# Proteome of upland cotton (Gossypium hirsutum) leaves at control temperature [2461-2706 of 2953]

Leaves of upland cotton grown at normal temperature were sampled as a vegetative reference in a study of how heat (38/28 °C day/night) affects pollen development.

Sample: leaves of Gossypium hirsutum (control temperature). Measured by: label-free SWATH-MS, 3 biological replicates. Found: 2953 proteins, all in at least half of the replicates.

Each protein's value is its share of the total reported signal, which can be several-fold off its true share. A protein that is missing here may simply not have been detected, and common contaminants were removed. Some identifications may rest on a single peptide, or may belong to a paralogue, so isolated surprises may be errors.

LOC107910526 (Novel plant SNARE 13): 10 ppm; LTP3L (Non-specific lipid-transfer protein): 10 ppm; LOC107941000 (Tetraketide alpha-pyrone reductase 1): 10 ppm; LOC107939483 (Aldehyde oxidase GLOX1): 9.9 ppm; LOC107926973 (Superoxide dismutase copper chaperone): 9.9 ppm; LOC107905259 (P-type Ca(2+) transporter): 9.9 ppm; LOC107938439 (THO complex subunit 4A): 9.9 ppm; LOC107957634 (Cytochrome c): 9.9 ppm; LOC107917884 (Nuclear-pore anchor isoform X2): 9.9 ppm; LOC107904306 (Nucleolar and coiled-body phosphoprotein 1): 9.9 ppm; LOC107891859 (Peroxisomal fatty acid beta-oxidation multifunctional protein MFP2 isoform X1): 9.8 ppm; LOC107929664 (Protein transport protein SEC31 homolog B): 9.8 ppm.
LOC107903740 (Carbonic anhydrase): 9.8 ppm; LOC107922384 (Sphingosine-1-phosphate lyase): 9.8 ppm; LOC107899050 (Guanine nucleotide-binding protein subunit beta-like protein): 9.8 ppm; LOC107939320 (Amidase 1 isoform X1): 9.7 ppm; LOC121203067 (LOW QUALITY PROTEIN: bifunctional protein FolD 4, chloroplastic-like): 9.7 ppm; LOC107938200 (UDP-glucuronate decarboxylase): 9.7 ppm; A0A1U8PKB0: 9.7 ppm; LOC107893665 (UDP-glucose 6-dehydrogenase): 9.6 ppm; LOC107924264 (Tubulin gamma chain): 9.6 ppm; LOC107914717 (Probable aldo-keto reductase 2): 9.6 ppm; LOC107943217 (Pectinesterase inhibitor): 9.6 ppm; LOC107956342 (Auxin-induced in root cultures protein 12): 9.6 ppm.
LOC107893437 (Leucine aminopeptidase 1): 9.6 ppm; A0A1U8PXC9: 9.5 ppm; LOC107958779 (Stress-response A/B barrel domain-containing protein UP3 isoform X3): 9.5 ppm; LOC107929946 (Vacuolar protein sorting-associated protein 2 homolog 1): 9.5 ppm; LOC107919778 (Elongation factor 2): 9.5 ppm; LOC107928003 (Uncharacterized protein LOC107928003): 9.5 ppm; LOC107958193 (A-kinase anchor protein 17A isoform X1): 9.5 ppm; LOC107943485 (Uncharacterized protein At5g39570): 9.4 ppm; LOC107913171 (Single-stranded DNA-binding protein): 9.4 ppm; A0A1U8KFE5: 9.4 ppm; LOC107948928 (GrpE protein homolog): 9.3 ppm; LOC107888994 (Vacuolar protein sorting-associated protein 28 homolog): 9.3 ppm.
LOC107926231 (glucose-6-phosphate 1-epimerase): 9.3 ppm; LOC107923906 (tripeptidyl-peptidase II): 9.3 ppm; LOC107933243 (Ribosomal protein L19): 9.3 ppm; A0A1U8P3I3: 9.2 ppm; LOC107943927 (Cytochrome c oxidase subunit 6b-1): 9.2 ppm; LOC107928645 (Thiamine thiazole synthase, chloroplastic): 9.2 ppm; A0A1U8M2R7: 9.2 ppm; LOC107933096 (Glucose-6-phosphate 1-dehydrogenase): 9.1 ppm; LOC107957498 (Patellin-3): 9.1 ppm; LOC107907465 (Tetratricopeptide repeat protein 1): 9.1 ppm; A0A1U8JFF5: 9.1 ppm; LOC107920212 (Uncharacterized protein At2g17340 isoform X1): 9.1 ppm.
LOC107888387 (Transmembrane 9 superfamily member): 9 ppm; LOC107914617 (Lysine--tRNA ligase): 9 ppm; LOC107925923 (hydroxymethylglutaryl-CoA lyase): 9 ppm; LOC107939476 (Nudix hydrolase 20, chloroplastic isoform X2): 9 ppm; LOC107912354 (Afadin- and alpha-actinin-binding protein isoform X2): 9 ppm; LOC107905681 (Fumarylacetoacetase): 9 ppm; LOC107957362 (Coiled-coil domain-containing protein 12): 8.9 ppm; LOC107908893 (Polyadenylate-binding protein): 8.9 ppm; LOC107890612 (Probable ADP-ribosylation factor GTPase-activating protein AGD9 isoform X1): 8.9 ppm; LOC107929849 (WD repeat-containing protein VIP3): 8.9 ppm; LOC107959685 (Uncharacterized protein): 8.9 ppm; LOC107932825 (Aldehyde oxidase GLOX1): 8.9 ppm.
LOC107914562 (alanine--glyoxylate transaminase): 8.8 ppm; LOC107948477 (Activator of 90 kDa heat shock protein ATPase homolog): 8.8 ppm; LOC107891594 (Uncharacterized protein): 8.8 ppm; LOC107951184 (Plant UBX domain-containing protein 10): 8.8 ppm; LOC107959854 (Universal stress protein A-like protein): 8.8 ppm; LOC107905948 (Probable calcium-binding protein CML13): 8.8 ppm; LOC107919948 (Probable manganese-transporting ATPase PDR2): 8.7 ppm; LOC107899531 (Carbamoyl phosphate synthase small chain, chloroplastic): 8.7 ppm; LOC107905996 (Inositol-1-monophosphatase): 8.7 ppm; LOC107900963 (Nucleolin 1): 8.7 ppm; LOC107955218 (Uncharacterized protein isoform X5): 8.7 ppm; LOC107905188 (Xylulose kinase): 8.7 ppm.
LOC107951353 (phosphoglycerate mutase (2,3-diphosphoglycerate-independent)): 8.7 ppm; LOC107890549 (hydroxyacylglutathione hydrolase): 8.7 ppm; LOC107942491 (16 kDa phloem protein 1): 8.7 ppm; LOC107920680 (Protein FMP32, mitochondrial): 8.7 ppm; LOC107933309 (WD-40 repeat-containing protein MSI1): 8.6 ppm; LOC107945380 (Villin-2): 8.6 ppm; LOC107938153 (D-3-phosphoglycerate dehydrogenase): 8.6 ppm; LOC107909693 (AP-1 complex subunit mu-2 isoform X1): 8.6 ppm; LOC107885955 (Calcium-transporting ATPase 1, endoplasmic reticulum-type): 8.6 ppm; LOC107912992 (Naringenin,2-oxoglutarate 3-dioxygenase): 8.6 ppm; LOC107943466 (Nuclear pore complex protein NUP155): 8.6 ppm; LOC107953429 (Coatomer subunit gamma): 8.6 ppm.
LOC107939963 (Mitochondrial import inner membrane translocase subunit TIM44-2): 8.6 ppm; LOC107951402 (Malic enzyme): 8.5 ppm; LOC107926193 (ABC transporter G family member 26 isoform X1): 8.5 ppm; LOC107952892 (Uncharacterized protein At1g03900): 8.5 ppm; A0A1U8MQT6: 8.4 ppm; LOC107945041 (Translocase of chloroplast 120, chloroplastic): 8.4 ppm; A0A1U8KLB2: 8.3 ppm; A0A1U8MP18: 8.3 ppm; LOC107954867 (Glycosyltransferase): 8.3 ppm; A0A1U8NMT5: 8.3 ppm; LOC107957157 (Protein TONNEAU 1a): 8.3 ppm; A0A1U8MF14: 8.3 ppm.
LOC107953946 (Expansin): 8.3 ppm; LOC107900866 (Peptidyl-prolyl cis-trans isomerase): 8.2 ppm; LOC107955357 (SUN domain-containing protein 1): 8.2 ppm; LOC107946741 (Ferredoxin C 2, chloroplastic): 8.2 ppm; LOC107960257 (Uncharacterized protein ycf23): 8.2 ppm; LOC107931297 (Amine oxidase): 8.2 ppm; LOC107918892 (Non-specific lipid-transfer protein): 8.2 ppm; LOC107899510 (Polyadenylate-binding protein): 8.2 ppm; LOC107959879 (2-oxoglutarate dehydrogenase, mitochondrial): 8.1 ppm; LOC107954298 (Protein AE7): 8.1 ppm; LOC107933744 (DNA-binding protein S1FA): 8.1 ppm; LOC107903902 (Signal recognition particle subunit SRP72): 8.1 ppm.
LOC107951002 (Acyl-[acyl-carrier-protein] desaturase): 8.1 ppm; LOC107961981 (N6-mAMP deaminase isoform X1): 8.1 ppm; LOC107897416 (Oligouridylate-binding protein 1B isoform X1): 8 ppm; LOC107898802 (S-adenosylmethionine synthase): 8 ppm; LOC107962505 (glutathione-specific gamma-glutamylcyclotransferase): 8 ppm; LOC107929938 (Dephospho-CoA kinase): 8 ppm; LOC107904796 (Protein unc-13 homolog): 7.9 ppm; A0A1U8HTI2: 7.9 ppm; LOC107914974 (Probable peroxygenase 3): 7.9 ppm; LOC107963928 (Glutelin type-A 1): 7.9 ppm; LOC107945474 (Uncharacterized protein): 7.9 ppm; LOC107930650 (60S ribosomal protein L12-3): 7.9 ppm.
LOC107916863 (Transmembrane protein 33 homolog): 7.8 ppm; LOC107926183 (Subtilisin-like protease SBT5.4 isoform X1): 7.8 ppm; LOC107886994 (Pectate lyase): 7.7 ppm; LOC107960483 (Uncharacterized PE-PGRS family protein PE_PGRS54-like): 7.7 ppm; A0A1U8IMB3: 7.7 ppm; LOC107959227 (J domain-containing protein spf31): 7.7 ppm; LOC107909842 (REF/SRPP-like protein At1g67360): 7.7 ppm; LOC107901047 (Ubiquinone biosynthesis protein): 7.7 ppm; LOC107959892 (Spliceosome-associated protein 130 A): 7.6 ppm; LOC107935612 (phosphopyruvate hydratase): 7.6 ppm; LOC107893468 (Transmembrane 9 superfamily member): 7.6 ppm; LOC107935074 (Transmembrane emp24 domain-containing protein p24delta3): 7.6 ppm.
LOC107931350 (Aspartate aminotransferase): 7.6 ppm; LOC107959573 (Uncharacterized protein isoform X2): 7.6 ppm; LOC107920020 (Zeta-carotene desaturase): 7.6 ppm; LOC107947204 (Molybdate-anion transporter): 7.5 ppm; LOC107888331 (Calreticulin): 7.5 ppm; LOC107927783 (18.1 kDa class I heat shock protein): 7.5 ppm; LOC107937951 (Exosome complex exonuclease RRP46 homolog): 7.5 ppm; LOC107951850 (Protein ROOT HAIR DEFECTIVE 3 homolog): 7.4 ppm; LOC107888554 (CCR4-NOT transcription complex subunit 3 isoform X1): 7.4 ppm; A0A1U8LJ27: 7.4 ppm; LOC107927491 (Probable transcription factor PosF21): 7.4 ppm; LOC107938475 (Pyruvate dehydrogenase E1 component subunit beta): 7.4 ppm.
LOC107908840 (Large ribosomal subunit protein uL1c): 7.4 ppm; A0A1U8HNK4: 7.4 ppm; LOC107951869 (Serine-threonine kinase receptor-associated protein): 7.4 ppm; LOC107958279 (glucan endo-1,3-beta-D-glucosidase): 7.3 ppm; LOC107913855 (Nascent polypeptide-associated complex subunit beta): 7.3 ppm; LOC107923817 (Actin-interacting protein 1-2): 7.2 ppm; LOC107959505 (Flavonol synthase/flavanone 3-hydroxylase isoform X1): 7.2 ppm; LOC107925627 (EF-hand domain-containing protein): 7.2 ppm; A0A1U8K6G8: 7.2 ppm; LOC107963840 (6-phosphofructo-2-kinase/fructose-2, 6-bisphosphatase isoform X1): 7.2 ppm; LOC107963065 (Fasciclin-like arabinogalactan protein 14): 7.1 ppm; LOC107946630 (Ribonuclease): 7.1 ppm.
LOC107909633 (aldehyde dehydrogenase (NAD(+))): 7.1 ppm; LOC107908962 (Ubiquinol oxidase): 7 ppm; A0A1U8LGK2: 7 ppm; LOC107938131 (Endoplasmin homolog): 7 ppm; LOC107945295 (Bifunctional purine biosynthesis protein PurH): 7 ppm; LOC107926357 (Ribulose-phosphate 3-epimerase): 6.9 ppm; LOC107933578 (AT-hook motif nuclear-localized protein): 6.9 ppm; A0A1U8ISY3: 6.9 ppm; GST (glutathione transferase): 6.9 ppm; LOC107934682 (Protein transport protein Sec61 subunit alpha): 6.9 ppm; A0A1U8K3B9: 6.9 ppm; LOC107906062 (25.3 kDa vesicle transport protein isoform X1): 6.9 ppm.
LOC107929916 (Brefeldin A-inhibited guanine nucleotide-exchange protein 5 isoform X2): 6.9 ppm; LOC107891143 (Cell division cycle protein 48 homolog): 6.8 ppm; LOC107900169 (Fasciclin-like arabinogalactan protein 14): 6.8 ppm; LOC107923977 (Plant/T7A14-6 protein): 6.8 ppm; LOC107918987 (SNAP25 homologous protein SNAP30): 6.8 ppm; LOC107920816 (Inorganic pyrophosphatase TTM2): 6.8 ppm; LOC107933114 (Stem-specific protein TSJT1): 6.7 ppm; A0A1U8K538: 6.7 ppm; LOC107891718 (isoleucine--tRNA ligase): 6.7 ppm; LOC107949064 (Protein transport protein Sec61 subunit beta): 6.7 ppm; LOC107959523 (E3 ubiquitin-protein ligase RNF170): 6.7 ppm; LOC107936847 (Protease Do-like 2, chloroplastic): 6.6 ppm.
LOC107910718 (BZIP transcription factor 29): 6.6 ppm; LOC107957705 (Co-chaperone protein p23): 6.6 ppm; LOC107890446 (starch synthase): 6.6 ppm; A0A1U8LPG5: 6.6 ppm; LOC107890215 (Actin-depolymerizing factor 7): 6.6 ppm; LOC107925844 (Probable fructokinase-5): 6.6 ppm; LOC107955394 (Chloroplast envelope quinone oxidoreductase homolog): 6.6 ppm; LOC107898631 (Small ribosomal subunit biogenesis GTPase RsgA 1, mitochondrial isoform X1): 6.5 ppm; LOC107946948 (MICOS complex subunit mic25a-like): 6.5 ppm; LOC107928130 (Iron-sulfur cluster co-chaperone protein HscB, mitochondrial-like): 6.5 ppm; LOC107946892 (LOW QUALITY PROTEIN: probable beta-1,4-xylosyltransferase IRX10L): 6.4 ppm; LOC107925146 (Guanylate-binding protein 3): 6.4 ppm.
LOC107910043 (leucine--tRNA ligase): 6.4 ppm; LOC107935907 (GBF-interacting protein 1-like): 6.4 ppm; LOC107933382 (Anthranilate phosphoribosyltransferase): 6.4 ppm; LOC107912059 (Calnexin homolog isoform X1): 6.4 ppm; LOC107919911 (ATP-dependent zinc metalloprotease FTSH 12, chloroplastic isoform X1): 6.4 ppm; A0A1U8PD59: 6.4 ppm; LOC107904686 (ERAD-associated E3 ubiquitin-protein ligase component HRD3A): 6.3 ppm; LOC107915406 (Uncharacterized protein LOC107915406): 6.3 ppm; LOC107962112 (DNA-directed RNA polymerases IV and V subunit 4): 6.3 ppm; LOC107959302 (Phenylacetaldehyde reductase): 6.3 ppm; LOC107886456 (Nuclear pore complex protein NUP54): 6.3 ppm; LOC107929129 (U4/U6 small nuclear ribonucleoprotein PRP4-like protein): 6.2 ppm.
LOC107943589 (Methyltransferase): 6.2 ppm; LOC107906595 (Neutral ceramidase): 6.2 ppm; LOC107892025 (Cytochrome P450 CYP736A12): 6.2 ppm; LOC107928354 (LOW QUALITY PROTEIN: alcohol dehydrogenase-like 6): 6.2 ppm; LOC107909674 (protein-disulfide reductase): 6.1 ppm; LOC107928968 (Armadillo repeat-containing protein 6): 6.1 ppm; LOC107908676 (5'-methylthioadenosine/S-adenosylhomocysteine nucleosidase): 6.1 ppm; LOC107934003 (GBF-interacting protein 1-like isoform X2): 6.1 ppm; LOC107930855 (Beta-galactosidase): 6.1 ppm; A0A1U8IPQ9: 6 ppm; LOC107904510 (Hsp70-Hsp90 organizing protein 3): 6 ppm; LOC107899118 (Alpha-crystallin domain-containing protein 22.3 isoform X2): 6 ppm.
LOC107928893 (Protein CYPRO4): 6 ppm; LOC107946256 (ALBINO3-like protein 1, chloroplastic): 6 ppm; LOC107930109 (Cyclin-dependent kinase C-2): 5.9 ppm; LOC107897011 (5'-nucleotidase SurE-like): 5.9 ppm; LOC107948512 (40S ribosomal protein S5): 5.9 ppm; LOC107941165 (Tubulin beta chain): 5.9 ppm; LOC107920425 (Nucleolin 1 isoform X10): 5.9 ppm; LOC107943968 (60S acidic ribosomal protein P0): 5.9 ppm; LOC107953160 (Nuclear speckle splicing regulatory protein 1): 5.8 ppm; LOC107924399 (Vacuolar protein sorting-associated protein 35): 5.8 ppm; LOC107886278 (Ubiquitin-conjugating enzyme E2 variant 1A): 5.8 ppm; LOC107913702 (Protein DEFECTIVE IN EXINE FORMATION 1): 5.8 ppm.
LOC107910005 (Long-chain-fatty-acid--CoA ligase): 5.7 ppm; A0A1U8L9K0: 5.7 ppm; LOC107896773 (U5 small nuclear ribonucleoprotein 40 kDa protein): 5.7 ppm; LOC107928199 (Large ribosomal subunit protein uL22c): 5.6 ppm; A0A1U8NKP2: 5.6 ppm; LOC107960079 (Transmembrane emp24 domain-containing protein p24delta9): 5.6 ppm; LOC107922005 (Uncharacterized protein LOC107922005 isoform X3): 5.6 ppm; LOC107953900 (17.1 kDa class II heat shock protein): 5.6 ppm; LOC107906321 (alpha-glucosidase): 5.5 ppm; LOC107942388 (Coiled-coil-helix-coiled-coil-helix domain-containing protein 10, mitochondrial isoform X1): 5.5 ppm; LOC107939038 (Far upstream element-binding protein 2): 5.5 ppm; LOC107917952 (Tubulin beta chain): 5.5 ppm.
GhCAP (Adenylyl cyclase-associated protein): 5.5 ppm; A0A2U7S5E3 (non-specific serine/threonine protein kinase): 5.5 ppm; LOC107898600 (Cytochrome P450 71D10): 5.5 ppm; A0A3Q7ZZ41: 5.4 ppm; LOC107905861 (GBF-interacting protein 1 N-terminal domain-containing protein): 5.3 ppm; LOC107920885 (cAMP-regulated phosphoprotein 19-related protein): 5.3 ppm.